**Plasmodium falciparum 3D7-infected red blood cells treated with MMV084978 versus untreated**

Magnetically enriched Plasmodium falciparum 3D7 parasites in human red blood cells were exposed to MMV084978 at ten times its IC50 for 2.5 hours. The controls received no compound. The compound is a putative inhibitor of acetyl-CoA production, because parasites selected with it carry resistance mutations in acetyl-CoA-producing enzymes. Methanol extracts were analysed by targeted LC-MS.

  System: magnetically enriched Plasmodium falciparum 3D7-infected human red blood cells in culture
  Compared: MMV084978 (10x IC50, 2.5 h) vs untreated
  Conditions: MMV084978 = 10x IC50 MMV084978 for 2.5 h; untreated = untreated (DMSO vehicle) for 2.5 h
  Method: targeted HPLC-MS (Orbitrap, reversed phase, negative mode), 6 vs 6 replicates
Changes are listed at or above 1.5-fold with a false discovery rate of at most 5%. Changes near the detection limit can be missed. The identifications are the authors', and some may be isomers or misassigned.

Of 89 compounds compared, 5 were higher and 10 lower in “MMV084978” than in “untreated”.

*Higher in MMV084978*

| metabolite | fold change |
| --- | --- |
| CMP | 2.8× |
| CTP | 2.1× |
| CDP | 2× |
| UMP | 2× |
| dAMP | 1.5× |

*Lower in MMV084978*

| name | fold change |
| --- | --- |
| Orotidine 5'-monophosphate | 20× |
| Acetyl-CoA | 7.8× |
| N-Carbamoylaspartic acid | 3.7× |
| Orotic acid | 2.7× |
| Dihydroorotic acid | 2.7× |
| N-Acetylglutamic acid | 2.4× |
| Acetyllysine | 2.2× |
| N-Acetylornithine | 1.6× |
| cAMP | 1.6× |
| Pro-Glu | 1.5× |

Acetyl-CoA drops, as do acetyllysine, N-acetylglutamate and N-acetylornithine, which points to a depleted acetyl-CoA pool. The early de novo pyrimidine intermediates are lower, most steeply orotidine monophosphate, while CMP, CDP, CTP and UMP are higher. The extracts also contain host red-cell metabolites.